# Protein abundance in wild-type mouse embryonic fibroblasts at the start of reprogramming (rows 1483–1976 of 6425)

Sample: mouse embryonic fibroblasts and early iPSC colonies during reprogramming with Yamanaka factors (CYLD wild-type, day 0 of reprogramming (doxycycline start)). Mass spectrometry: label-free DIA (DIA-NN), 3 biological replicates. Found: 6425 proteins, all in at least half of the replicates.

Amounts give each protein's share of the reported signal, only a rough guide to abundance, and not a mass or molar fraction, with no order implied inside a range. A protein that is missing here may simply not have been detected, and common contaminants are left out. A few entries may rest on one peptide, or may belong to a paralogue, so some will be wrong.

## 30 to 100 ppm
gene	protein name
Acad9	Complex I assembly factor ACAD9, mitochondrial
Acads	Short-chain specific acyl-CoA dehydrogenase, mitochondrial
Acin1	Apoptotic chromatin condensation inducer in the nucleus
Acox1	Peroxisomal acyl-coenzyme A oxidase 1
Acp6	Lysophosphatidic acid phosphatase type 6
Acvr1	Activin receptor type-1
Adam9	Disintegrin and metalloproteinase domain-containing protein 9
Add1	Alpha-adducin
Adprh	ADP-ribosylhydrolase ARH1
Adss2	Adenylosuccinate synthetase isozyme 2
Agfg1	Arf-GAP domain and FG repeat-containing protein 1
Agfg2	Arf-GAP domain and FG repeat-containing protein 2
Ago2	Protein argonaute-2
Akap1	A-kinase anchor protein 1, mitochondrial
Akap10	A-kinase anchor protein 10, mitochondrial
Akap8l	A-kinase anchor protein 8-like
Akr1c13	Aldo-keto reductase family 1 member C13
Akt1	RAC-alpha serine/threonine-protein kinase
Alg2	Alpha-1,3/1,6-mannosyltransferase ALG2
Alx4/Prrx1/Shox2	Homeobox protein aristaless-like 4
Ap2s1	AP-2 complex subunit sigma
Ap3b1	AP-3 complex subunit beta-1
Ap3d1	AP-3 complex subunit delta-1
Apbb1	Amyloid beta precursor protein binding family B member 1
App	Amyloid-beta precursor protein
Arfgap1	ADP-ribosylation factor GTPase-activating protein 1
Arid1a	AT-rich interactive domain-containing protein 1A
Arih1	E3 ubiquitin-protein ligase ARIH1
Atp5f1d	ATP synthase F(1) complex subunit delta, mitochondrial
Atp5mk	ATP synthase F(0) complex subunit k, mitochondrial
Atp6v1d	V-type proton ATPase subunit D
Atp6v1g1	V-type proton ATPase subunit G 1
Atrx	Transcriptional regulator ATRX
Atxn10	Ataxin-10
Aup1	Lipid droplet-regulating VLDL assembly factor AUP1
Avil	Advillin
Bag3	BAG family molecular chaperone regulator 3
Banf1	Barrier-to-autointegration factor
Bin1	Myc box-dependent-interacting protein 1
Birc6	Dual E2 ubiquitin-conjugating enzyme/E3 ubiquitin-protein ligase BIRC6
Bola2	BolA-like protein 2
Bpnt2	Golgi-resident adenosine 3',5'-bisphosphate 3'-phosphatase
Bri3bp	BRI3-binding protein
Brwd1	Bromodomain and WD repeat-containing protein 1
Btf3l4	Transcription factor BTF3 homolog 4
Camk2g	Calcium/calmodulin-dependent protein kinase type II subunit gamma
Capns1	Calpain small subunit 1
Cask	Peripheral plasma membrane protein CASK
Cavin3	Caveolae-associated protein 3
Cbl	E3 ubiquitin-protein ligase CBL
Cbx5	Chromobox protein homolog 5
Ccar2	Cell cycle and apoptosis regulator protein 2
Ccdc86	Coiled-coil domain-containing protein 86
Cd109	CD109 antigen
Cd9	CD9 antigen
Cdc42bpa	Serine/threonine-protein kinase MRCK alpha
Cdc42bpb	Serine/threonine-protein kinase MRCK beta
Cdc73	Parafibromin
Cebpz	CCAAT/enhancer-binding protein zeta
Cep170	Centrosomal protein of 170 kDa
Chaf1b	Chromatin assembly factor 1 subunit B
Chuk	Inhibitor of nuclear factor kappa-B kinase subunit alpha
Ciao1	Probable cytosolic iron-sulfur protein assembly protein CIAO1
Ckap5	Cytoskeleton-associated protein 5
Clint1	Clathrin interactor 1
Clpx	ATP-dependent clpX-like chaperone, mitochondrial
Cluh	Clustered mitochondria protein homolog
Cmpk1	UMP-CMP kinase
Cnpy4	Protein canopy homolog 4
Copg2/Copg1	Coatomer subunit gamma-2
Cops4	COP9 signalosome complex subunit 4
Cox5b	Cytochrome c oxidase subunit 5B, mitochondrial
Cpe	Carboxypeptidase E
Cpox	Oxygen-dependent coproporphyrinogen-III oxidase, mitochondrial
Cpsf7	Cleavage and polyadenylation specificity factor subunit 7
Cpt1a	Carnitine O-palmitoyltransferase 1, liver isoform
Crabp2/Crabp1	Cellular retinoic acid-binding protein 2
Crlf1	Cytokine receptor-like factor 1
Cryab	Alpha-crystallin B chain
Cstf3	Cleavage stimulation factor subunit 3
Ctbp1	C-terminal-binding protein 1
Ctcf	Transcriptional repressor CTCF
Ctnnb1	Catenin beta-1
Cttnbp2nl	CTTNBP2 N-terminal-like protein
Cux1	Homeobox protein cut-like 1
Cwc15	Spliceosome-associated protein CWC15 homolog
Cyp20a1	Cytochrome P450 20A1
Dab2	Disabled homolog 2
Dcaf13	DDB1- and CUL4-associated factor 13
Dcun1d1	DCN1-like protein 1
Ddah2	Putative hydrolase DDAH2
Ddt	D-dopachrome decarboxylase
Ddx10	Probable ATP-dependent RNA helicase DDX10
Ddx47	Probable ATP-dependent RNA helicase DDX47
Ddx54	ATP-dependent RNA helicase DDX54
Des	Desmin
Dhx36	ATP-dependent DNA/RNA helicase DHX36
Dnajb1	DnaJ homolog subfamily B member 1
Dnajb4	DnaJ homolog subfamily B member 4
Dnajc10	DnaJ homolog subfamily C member 10
Dnajc13	DnaJ heat shock protein family (Hsp40) member C13
Dnmt1	DNA (cytosine-5)-methyltransferase 1
Dock7	Dedicator of cytokinesis protein 7
Dpf2	Zinc finger protein ubi-d4
Dpp3	Dipeptidyl peptidase 3
Drg1/Drg2	Developmentally-regulated GTP-binding protein 1
Dut	Deoxyuridine 5'-triphosphate nucleotidohydrolase
Dynlt1	Dynein light chain Tctex-type 1
Dynlt3	Dynein light chain Tctex-type 3
Ebp	3-beta-hydroxysteroid-Delta(8),Delta(7)-isomerase
Ece1	Endothelin-converting enzyme 1
Echs1	Enoyl-CoA hydratase, mitochondrial
Ecpas	Proteasome adapter and scaffold protein ECM29
Edc3	Enhancer of mRNA-decapping protein 3
Efemp1	EGF-containing fibulin-like extracellular matrix protein 1
Eif2s3y	Eukaryotic translation initiation factor 2 subunit 3, Y-linked
Eif3l	Eukaryotic translation initiation factor 3 subunit L
Eif4g3	Eukaryotic translation initiation factor 4 gamma 3
Elac2	Zinc phosphodiesterase ELAC protein 2
Ell	RNA polymerase II elongation factor ELL
Elovl5	Very long chain fatty acid elongase 5
Elp1	Elongator complex protein 1
Emc2	ER membrane protein complex subunit 2
Emc7	Endoplasmic reticulum membrane protein complex subunit 7
Enah	Protein enabled homolog
Epha2	Ephrin type-A receptor 2
Ergic3	Endoplasmic reticulum-Golgi intermediate compartment protein 3
Exosc2	Exosome complex component RRP4
Exosc6	Exosome complex component MTR3
Fam210a	Protein FAM210A
Fam3c	Protein FAM3C
Fam98a	Protein FAM98A
Farsa	Phenylalanine--tRNA ligase alpha subunit
Farsb	Phenylalanine--tRNA ligase beta subunit
Fbxw8	F-box/WD repeat-containing protein 8
Fech	Ferrochelatase, mitochondrial
Fen1	Flap endonuclease 1
Fhl3	Four and a half LIM domains protein 3
Fkbp2	Peptidyl-prolyl cis-trans isomerase FKBP2
Fkbp3	Peptidyl-prolyl cis-trans isomerase FKBP3
Fkbp9	Peptidyl-prolyl cis-trans isomerase FKBP9
Fmn1	Formin-1
Fndc3a	Fibronectin type-III domain-containing protein 3A
Fubp1	Far upstream element-binding protein 1
Fv4	Retrovirus-related Env polyprotein from Fv-4 locus
Fxr2	RNA-binding protein FXR2
Fzd2	Frizzled-2
Gabarap	Gamma-aminobutyric acid receptor-associated protein
Gapvd1	GTPase-activating protein and VPS9 domain-containing protein 1
Gar1	H/ACA ribonucleoprotein complex subunit 1
Gatd1	Glutamine amidotransferase-like class 1 domain-containing protein 1
Gcc1	GRIP and coiled-coil domain-containing protein 1
Gcn1	Stalled ribosome sensor GCN1
Gfm1	Elongation factor G, mitochondrial
Gfpt1	Glutamine--fructose-6-phosphate aminotransferase [isomerizing] 1
Glo1	Lactoylglutathione lyase
Glrx3	Glutaredoxin-3
Gmppb	Mannose-1-phosphate guanylyltransferase catalytic subunit beta
Gna11	Guanine nucleotide-binding protein subunit alpha-11
Gnl3	Guanine nucleotide-binding protein-like 3
Golga4	Golgin subfamily A member 4
Gosr1	Golgi SNAP receptor complex member 1
Got1	Aspartate aminotransferase, cytoplasmic
Gpc4	Glypican-4
Gpx1	Glutathione peroxidase 1
Grb2	Growth factor receptor-bound protein 2
Grem1/Grem2	Gremlin-1
Grpel1	GrpE protein homolog 1, mitochondrial
Grwd1	Glutamate-rich WD repeat-containing protein 1
Gtf2f2	General transcription factor IIF subunit 2
Gtf2i	General transcription factor II-I
Guk1	Guanylate kinase
Hadh	Hydroxyacyl-coenzyme A dehydrogenase, mitochondrial
Hcfc1	Host cell factor 1
Hectd1	E3 ubiquitin-protein ligase HECTD1
Hgs	Hepatocyte growth factor-regulated tyrosine kinase substrate
Hmbs	Porphobilinogen deaminase
Hmgcs1	Hydroxymethylglutaryl-CoA synthase, cytoplasmic
Hnrnph2	Heterogeneous nuclear ribonucleoprotein H2
Hnrnpr	Heterogeneous nuclear ribonucleoprotein R
Hs2st1	Heparan sulfate 2-O-sulfotransferase 1
Hspa12b	Heat shock 70 kDa protein 12B
Htra2	Serine protease HTRA2, mitochondrial
Iars2	Isoleucine--tRNA ligase, mitochondrial
Idi1	Isopentenyl-diphosphate Delta-isomerase 1
Ifi211/Ifi205a	Interferon-activable protein 211
Igf1r	Insulin-like growth factor 1 receptor
Igsf3	Immunoglobulin superfamily member 3
Il1rl1	Interleukin-1 receptor-like 1
Ilf2	Interleukin enhancer-binding factor 2
Ilkap	Integrin-linked kinase-associated serine/threonine phosphatase 2C
Imp3	U3 small nucleolar ribonucleoprotein protein IMP3
Impa1	Inositol monophosphatase 1
Impact	Protein IMPACT
Iqgap2/Iqgap1	Ras GTPase-activating-like protein IQGAP2
Irf2bp2	Interferon regulatory factor 2-binding protein 2
Kctd12	BTB/POZ domain-containing protein KCTD12
Kiaa1671	Uncharacterized protein KIAA1671
Kif11	Kinesin-like protein KIF11
Kif5c/Kif5b	Kinesin heavy chain isoform 5C
Klhdc4	Kelch domain-containing protein 4
Kras/Hras	GTPase KRas
Krr1	KRR1 small subunit processome component homolog
Lamb1	Laminin subunit beta-1
Larp4	La-related protein 4
Lclat1	Lysocardiolipin acyltransferase 1
Lemd2	LEM domain-containing protein 2
Limd2	LIM domain-containing protein 2
Llph	Protein LLP homolog
Lmod1	Leiomodin-1
Lnpep	Leucyl-cystinyl aminopeptidase
Lsm14a	Protein LSM14 homolog A
Luc7l3	Luc7-like protein 3
Macf1	Microtubule-actin cross-linking factor 1, isoforms 1/2/3/4
Maea	E3 ubiquitin-protein transferase MAEA
Mapkapk2/Mapkapk3	MAP kinase-activated protein kinase 2
Mapre2	Microtubule-associated protein RP/EB family member 2
Mars1	Methionine--tRNA ligase, cytoplasmic
Mbd3/Mbd2	Methyl-CpG-binding domain protein 3
Mbnl2/Mbnl1	Muscleblind-like protein 2
Me2	NAD-dependent malic enzyme, mitochondrial
Metap2	Methionine aminopeptidase 2
Mettl16	RNA N(6)-adenosine-methyltransferase METTL16
Mgst1	Microsomal glutathione S-transferase 1
Mmgt1	ER membrane protein complex subunit 5
Mob4	MOB-like protein phocein
Morf4l1	Mortality factor 4-like protein 1
Mrpl15	Large ribosomal subunit protein uL15m
Mrpl21	Large ribosomal subunit protein bL21m
Mrpl40	Large ribosomal subunit protein mL40
Mrpl55	Large ribosomal subunit protein mL55
Mrps9	Small ribosomal subunit protein uS9m
Msra	Mitochondrial peptide methionine sulfoxide reductase
Mtnd4	NADH-ubiquinone oxidoreductase chain 4
Mtpap	Poly(A) RNA polymerase, mitochondrial
Mxra7	Matrix-remodeling-associated protein 7
Myo1b	Unconventional myosin-Ib
Myo1e/Myo1f	Unconventional myosin-Ie
Myo5a	Unconventional myosin-Va
Nat10	RNA cytidine acetyltransferase
Naxe	NAD(P)H-hydrate epimerase
Ncapd2	Condensin complex subunit 1
Ncbp2	Nuclear cap-binding protein subunit 2
Ncln	BOS complex subunit NCLN
Ndc1	Nucleoporin NDC1
Ndufa4	Cytochrome c oxidase subunit NDUFA4
Ndufaf1	Complex I intermediate-associated protein 30, mitochondrial
Ndufb11	NADH dehydrogenase [ubiquinone] 1 beta subcomplex subunit 11, mitochondrial
Ndufb7	NADH dehydrogenase [ubiquinone] 1 beta subcomplex subunit 7
Ndufs2	NADH dehydrogenase [ubiquinone] iron-sulfur protein 2, mitochondrial
Ndufs3	NADH dehydrogenase [ubiquinone] iron-sulfur protein 3, mitochondrial
Ndufs7	NADH dehydrogenase [ubiquinone] iron-sulfur protein 7, mitochondrial
Nectin2	Nectin-2
Nemf	Ribosome quality control complex subunit NEMF
Nfya	Nuclear transcription factor Y subunit alpha
Nherf1	Na(+)/H(+) exchange regulatory cofactor NHE-RF1
Nherf2	Na(+)/H(+) exchange regulatory cofactor NHE-RF2
Nif3l1	NIF3-like protein 1
Nifk	MKI67 FHA domain-interacting nucleolar phosphoprotein
Nipsnap3b	Protein NipSnap homolog 3B
Nkain4	Sodium/potassium-transporting ATPase subunit beta-1-interacting protein 4
Nmral1	NmrA-like family domain-containing protein 1
Nob1	RNA-binding protein NOB1
Noc2l	Nucleolar complex protein 2 homolog
Nol11	Nucleolar protein 11
Nol7	U3 small nucleolar RNA-associated protein NOL7
Nomo1	BOS complex subunit NOMO1
Nop14	Nucleolar protein 14
Npat	Protein NPAT
Nploc4	Nuclear protein localization protein 4 homolog
Nrdc	Nardilysin
Nsun2	RNA cytosine C(5)-methyltransferase NSUN2
Nt5c2	Cytosolic purine 5'-nucleotidase
Nufip2	FMR1-interacting protein NUFIP2
Nup107	Nuclear pore complex protein Nup107
Nup160	Nuclear pore complex protein Nup160
Nup210	Nuclear pore membrane glycoprotein 210
Nup88	Nuclear pore complex protein Nup88
Nvl	Nuclear valosin-containing protein-like
Nxf1	Nuclear RNA export factor 1
Osbpl11	Oxysterol-binding protein-related protein 11
Osbpl8	Oxysterol-binding protein-related protein 8
Osgep	tRNA N6-adenosine threonylcarbamoyltransferase
Oxsr1	Serine/threonine-protein kinase OSR1
P3h1	Prolyl 3-hydroxylase 1
P3h4	Endoplasmic reticulum protein SC65
Papss2	Bifunctional 3'-phosphoadenosine 5'-phosphosulfate synthase 2
Pcyox1	Prenylcysteine oxidase 1
Pdcd10	Programmed cell death protein 10
Pdcd11	Protein RRP5 homolog
Pdgfrb	Platelet-derived growth factor receptor beta
Peak1	Inactive tyrosine-protein kinase PEAK1
Pfas	Phosphoribosylformylglycinamidine synthase
Pfkl	ATP-dependent 6-phosphofructokinase, liver type
Pfn2	Profilin-2
Pgrmc2	Membrane-associated progesterone receptor component 2
Piezo1	Piezo-type mechanosensitive ion channel component 1
Pla2g4a	Cytosolic phospholipase A2
Plpp3	Phospholipid phosphatase 3
Plrg1	Pleiotropic regulator 1
Pls1	Plastin-1
Pofut1	GDP-fucose protein O-fucosyltransferase 1
Polr2a	DNA-directed RNA polymerase II subunit RPB1
Polr2b	DNA-directed RNA polymerase II subunit RPB2
Polr2e	DNA-directed RNA polymerases I, II, and III subunit RPABC1
Polr2k	DNA-directed RNA polymerases I, II, and III subunit RPABC4
Pop1	Processing of 1, ribonuclease P/MRP family, (S. cerevisiae)
Ppid	Peptidyl-prolyl cis-trans isomerase D
Ppp1r18	Phostensin
Ppp4r2	Serine/threonine-protein phosphatase 4 regulatory subunit 2
Pqbp1	Polyglutamine-binding protein 1
Prep	Prolyl endopeptidase
Prkaa1	5'-AMP-activated protein kinase catalytic subunit alpha-1
Prkar1a	cAMP-dependent protein kinase type I-alpha regulatory subunit
Prkar2a	cAMP-dependent protein kinase type II-alpha regulatory subunit
Prpf40a	Pre-mRNA-processing factor 40 homolog A
Prpf6	Pre-mRNA-processing factor 6
Prrc2b	Protein PRRC2B
Prrx1	Paired mesoderm homeobox protein 1
Psap	Prosaposin
Psmd8	26S proteasome non-ATPase regulatory subunit 8
Psmd9	26S proteasome non-ATPase regulatory subunit 9
Ptbp3	Polypyrimidine tract-binding protein 3
Ptgis	Prostacyclin synthase
Ptpn1	Tyrosine-protein phosphatase non-receptor type 1
Pum2/Pum1	Pumilio homolog 2
Pum3	Pumilio homolog 3
Pura	Transcriptional activator protein Pur-alpha
Pus1	Pseudouridylate synthase 1 homolog
Pvr	Poliovirus receptor
Pwp1	Periodic tryptophan protein 1 homolog
Pxk	PX domain-containing protein kinase-like protein
Pycr3	Pyrroline-5-carboxylate reductase 3
Q9D937	Uncharacterized protein C11orf98 homolog
Rab12	Ras-related protein Rab-12
Rab21	Ras-related protein Rab-21
Rab3gap2	Rab3 GTPase-activating protein non-catalytic subunit
Rab5a	Ras-related protein Rab-5A
Rabac1	Prenylated Rab acceptor protein 1
Rai14	Ankycorbin
Ralgapb	Ral GTPase-activating protein subunit beta
Rap1gds1	Rap1 GTPase-GDP dissociation stimulator 1
Rars2	Probable arginine--tRNA ligase, mitochondrial
Rbm15	RNA-binding protein 15
Rbm17	Splicing factor 45
Rbm39	RNA-binding protein 39
Rbms2	RNA-binding motif, single-stranded-interacting protein 2
Rbms3/Rbms2	RNA-binding motif, single-stranded-interacting protein 3
Rcc1	Regulator of chromosome condensation
Rcl1	RNA 3'-terminal phosphate cyclase-like protein
Rcn1	Reticulocalbin-1
Rcn3	Reticulocalbin-3
Reep3	Receptor expression-enhancing protein 3
Renbp	N-acylglucosamine 2-epimerase
Rfc1	Replication factor C subunit 1
Rfc4	Replication factor C subunit 4
Rhbdf1	Inactive rhomboid protein 1
Rnf213	E3 ubiquitin-protein ligase RNF213
Rock2	Rho-associated protein kinase 2
Rpa2	Replication protein A 32 kDa subunit
Rpl7l1	Large ribosomal subunit protein uL30-like 1
Rpp25l	Ribonuclease P protein subunit p25-like protein
Rragb/Rraga	Ras-related GTP-binding protein B
Rrp12	RRP12-like protein
Rrp1b	Ribosomal RNA processing protein 1 homolog B
Samhd1	Deoxynucleoside triphosphate triphosphohydrolase SAMHD1
Sar1a	Small COPII coat GTPase SAR1A
Sart1	U4/U6.U5 tri-snRNP-associated protein 1
Scamp3	Secretory carrier-associated membrane protein 3
Sccpdh	Saccharopine dehydrogenase-like oxidoreductase
Scfd1	Sec1 family domain-containing protein 1
Sdad1	Protein SDA1 homolog
Sdf2	Stromal cell-derived factor 2
Sec11a	Signal peptidase complex catalytic subunit SEC11A
Sec13	Protein SEC13 homolog
Seh1l	Nucleoporin SEH1
Sel1l	Protein sel-1 homolog 1
Sfxn1	Sideroflexin-1
Sgcd	Delta-sarcoglycan
Sh3bp1	SH3 domain-binding protein 1
Sh3glb2	Endophilin-B2
Shc1	SHC-transforming protein 1
Sirt2	NAD-dependent protein deacetylase sirtuin-2
Skt	Sickle tail protein
Slc12a4	Solute carrier family 12 member 4
Slc1a5	Neutral amino acid transporter B(0)
Slc25a1	Tricarboxylate transport protein, mitochondrial
Slc25a10	Mitochondrial dicarboxylate carrier
Slc25a13	Electrogenic aspartate/glutamate antiporter SLC25A13, mitochondrial
Slc2a1	Solute carrier family 2, facilitated glucose transporter member 1
Slc6a17	Sodium-dependent neutral amino acid transporter SLC6A17
Sltm	SAFB-like transcription modulator
Smarca4	SWI/SNF-related matrix-associated actin-dependent regulator of chromatin subfamily A member 4
Smarcc1	SWI/SNF complex subunit SMARCC1
Smarce1	SWI/SNF-related matrix-associated actin-dependent regulator of chromatin subfamily E member 1
Smc1a	Structural maintenance of chromosomes protein 1A
Smc3	Structural maintenance of chromosomes protein 3
Smdt1	Essential MCU regulator, mitochondrial
Smndc1	Survival of motor neuron-related-splicing factor 30
Snrnp40	U5 small nuclear ribonucleoprotein 40 kDa protein
Snrpb2	U2 small nuclear ribonucleoprotein B''
Snrpc	U1 small nuclear ribonucleoprotein C
Snrpg	Small nuclear ribonucleoprotein G
Snx3	Sorting nexin-3
Snx5	Sorting nexin-5
Son	Protein SON
Sorbs1	Sorbin and SH3 domain-containing protein 1
Spag9	C-Jun-amino-terminal kinase-interacting protein 4
Sptlc1	Serine palmitoyltransferase 1
Sptlc2	Serine palmitoyltransferase 2
Sra1	Steroid receptor RNA activator 1
Src	Proto-oncogene tyrosine-protein kinase Src
Srp72	Signal recognition particle subunit SRP72
Srrt	Serrate RNA effector molecule homolog
Srsf10	Serine/arginine-rich splicing factor 10
Ssrp1	FACT complex subunit SSRP1
Stau1	Double-stranded RNA-binding protein Staufen homolog 1
Strbp	Spermatid perinuclear RNA-binding protein
Strn	Striatin
Stub1	E3 ubiquitin-protein ligase CHIP
Stx7	Syntaxin-7
Stx8	Syntaxin-8
Sub1	Activated RNA polymerase II transcriptional coactivator p15
Sumf2	Inactive C-alpha-formylglycine-generating enzyme 2
Sun2	SUN domain-containing protein 2
Supt5h	Transcription elongation factor SPT5
Surf4	Surfeit locus protein 4
Synj2	Synaptojanin-2
Synpo	Synaptopodin
Tbc1d15	TBC1 domain family member 15
Tbl1x	F-box-like/WD repeat-containing protein TBL1X
Tcof1	Treacle protein
Tfam	Transcription factor A, mitochondrial
Tgfb1i1	Transforming growth factor beta-1-induced transcript 1 protein
Thoc1	THO complex subunit 1
Timm23	Mitochondrial import inner membrane translocase subunit Tim23
Timm44	Mitochondrial import inner membrane translocase subunit TIM44
Tjp1	Tight junction protein 1
Tln2	Talin-2
Tmbim1	Protein lifeguard 3
Tmed5	Transmembrane emp24 domain-containing protein 5
Tmem106b	Transmembrane protein 106B
Tmem120a	Transmembrane protein 120A
Tmem201	Transmembrane protein 201
Tmem97	Sigma intracellular receptor 2
Tmf1	TATA element modulatory factor
Tnfaip1	BTB/POZ domain-containing adapter for CUL3-mediated RhoA degradation protein 2
Top2b	DNA topoisomerase 2-beta
Tor1b	Torsin-1B
Tox4	TOX high mobility group box family member 4
Trmt10c	tRNA methyltransferase 10 homolog C
Tsfm	Elongation factor Ts, mitochondrial
Tsr1	Pre-rRNA-processing protein TSR1 homolog
Tubb3	Tubulin beta-3 chain
Twf1	Twinfilin-1
Twist2	Twist-related protein 2
U2surp	U2 snRNP-associated SURP motif-containing protein
Uba52	Ubiquitin-ribosomal protein eL40 fusion protein
Ube2h	Ubiquitin-conjugating enzyme E2 H
Ube2i	SUMO-conjugating enzyme UBC9
Ube2k	Ubiquitin-conjugating enzyme E2 K
Ube2n	Ubiquitin-conjugating enzyme E2 N
Ube2r2/Cdc34	Ubiquitin-conjugating enzyme E2 R2
Ube2z	Ubiquitin-conjugating enzyme E2 Z
Ubr2	E3 ubiquitin-protein ligase UBR2
Ubxn1	UBX domain-containing protein 1
Ugp2	UTP--glucose-1-phosphate uridylyltransferase
Uhrf2/Uhrf1	E3 ubiquitin-protein ligase UHRF2
Uqcr10	Cytochrome b-c1 complex subunit 9
Urod	Uroporphyrinogen decarboxylase
Use1	Vesicle transport protein USE1
Usp10	Ubiquitin carboxyl-terminal hydrolase 10
Utp15	U3 small nucleolar RNA-associated protein 15 homolog
Utp20	Small subunit processome component 20 homolog
Vcan	Versican core protein
Vcpip1	Deubiquitinating protein VCPIP1
Vkorc1	Vitamin K epoxide reductase complex subunit 1
Vps29	Vacuolar protein sorting-associated protein 29
Wars1	Tryptophan--tRNA ligase, cytoplasmic
Wdr26	WD repeat-containing protein 26
Wdr3	WD repeat-containing protein 3
Wdr46	WD repeat-containing protein 46
Wdr77	Methylosome protein WDR77
Wdr82	WD repeat-containing protein 82
Xpo1	Exportin-1
Ythdf1/Ythdf3	YTH domain-containing family protein 1
Ythdf3/Ythdf2	YTH domain-containing family protein 3
Zc3h11a	Zinc finger CCCH domain-containing protein 11A
Zc3h18	Zinc finger CCCH domain-containing protein 18
Zfyve16	Zinc finger FYVE domain-containing protein 16
Zmpste24	CAAX prenyl protease 1 homolog
Znf593	Zinc finger protein 593
Zswim8	Zinc finger SWIM domain-containing protein 8
Zw10	Centromere/kinetochore protein zw10 homolog